Phosphatidylinositol-3-phosphatase SAC1 (SAC1), Saccharomyces cerevisiae

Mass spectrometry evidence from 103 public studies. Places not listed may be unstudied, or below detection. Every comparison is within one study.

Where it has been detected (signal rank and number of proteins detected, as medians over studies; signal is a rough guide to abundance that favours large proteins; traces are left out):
• cultured cells  #610 of 3000 (81 studies, middle half 420 to 810)
• meiotic cells  #700 of 2600 (1 study)
• colonies  #760 of 2500 (1 study)

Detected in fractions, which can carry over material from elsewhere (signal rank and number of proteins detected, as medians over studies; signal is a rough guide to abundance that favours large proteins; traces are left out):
• cultured cells, ER membranes, Rtn1 immunoisolation  #20 of 1600 (1 study)
• cultured cells, vacuolar membrane  #32 of 2600 (1 study)
• cultured cells, carbonate-washed membranes  #130 of 2900 (1 study)
• cultured cells, vacuoles  #110 of 1600 (4 studies, 81 to 150)
• cultured cells, insoluble fraction  #160 of 3000 (2 studies, 160 to 170)
• cultured cells, ER membranes, Elo3 immunoisolation  #140 of 2100 (1 study)
• cultured cells, 6,000 g pellet  #220 of 4000 (1 study)
• cultured cells, 12,000 g pellet  #240 of 3600 (1 study)
• cultured cells, ribosomes  #180 of 1900 (1 study)
• cultured cells, 1,000 g pellet  #280 of 3900 (1 study)
• cultured cells, 3,000 g pellet  #300 of 3900 (1 study)
• cultured cells, nucleus  #330 of 3400 (2 studies, 120 to 550)
• cultured cells, mitochondria  #370 of 2800 (5 studies, 100 to 770)
• cultured cells, 24,000 g pellet  #400 of 3400 (1 study)
• cultured cells, crude membranes  #460 of 3500 (1 study)
• cultured cells, soluble fraction  #370 of 1500 (2 studies, 290 to 460)
• cultured cells, chromatin  #1100 of 4300 (2 studies, 920 to 1300)

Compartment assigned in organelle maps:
• endoplasmic reticulum  yeast cells

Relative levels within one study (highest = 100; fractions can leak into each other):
• fractions of cultured cells: ER membranes, Rtn1 immunoisolation 100, carbonate-washed membranes 16, crude membranes 7, whole 2
• fractions of cultured cells: 6,000 g pellet 100, 1,000 g pellet 99, 3,000 g pellet 94, 12,000 g pellet 72, down to 78,000 g pellet 8

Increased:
• 12 °C vs 30 °C, in Saccharomyces cerevisiae bioethanol strain Ethanol Red grown in anaerobic glucose-limited chemostats: 3.2× (n=3)

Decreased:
• 0.45 mM H2O2 (15 min) vs untreated, monosome fraction, in sucrose gradient fractions of formaldehyde-crosslinked cytoplasmic extracts from Saccharomyces cerevisiae BY4741 cells: 2.9× (n=4)
• desiccated and rehydrated soluble fraction vs total lysate, in clarified lysate of Saccharomyces cerevisiae BY4742 cells from log-phase culture: 4.8× (n=3)

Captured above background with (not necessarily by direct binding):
• His-Hsc82 pull-down vs untagged strain pull-down, in cobalt-affinity pull-downs from UV-irradiated Saccharomyces cerevisiae W303 cells: 3.9× (n=3)
• His-Hsp90-Bpa pull-down vs untagged strain pull-down, in cobalt-affinity pull-downs from UV-irradiated Saccharomyces cerevisiae W303 cells: 2.4× (n=3)
• ALFA-tagged Lcb1 pull-down vs untagged control pull-down, in anti-ALFA pull-downs from Saccharomyces cerevisiae cells: 140× (n=3)
• ALFA-tagged Lcb1 lacking transmembrane helix 1 pull-down vs untagged control pull-down, in anti-ALFA pull-downs from Saccharomyces cerevisiae cells: 48× (n=3)
• microcystin-LR beads (rapamycin-treated cells) vs empty beads, in pull-downs from Saccharomyces cerevisiae cell lysates: 2.7× (n=3)
• microcystin-LR beads (exponentially growing cells) vs empty beads, in pull-downs from Saccharomyces cerevisiae cell lysates: 2.9× (n=3)
• intermembrane space APEX vs no APEX, wild type, in streptavidin pull-downs of biotinylated proteins from isolated mitochondria of Saccharomyces cerevisiae: 3.7× (n=4)

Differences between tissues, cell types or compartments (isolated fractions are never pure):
• Elo3-isolated ER membranes vs whole cell lysate, in Saccharomyces cerevisiae cells expressing Elo3 bait grown in SCD complete medium: 17× higher (n=3)
• Rtn1-isolated ER membranes vs whole cell lysate, in Saccharomyces cerevisiae cells expressing Rtn1 bait grown in SCD complete medium: 15× higher (n=3)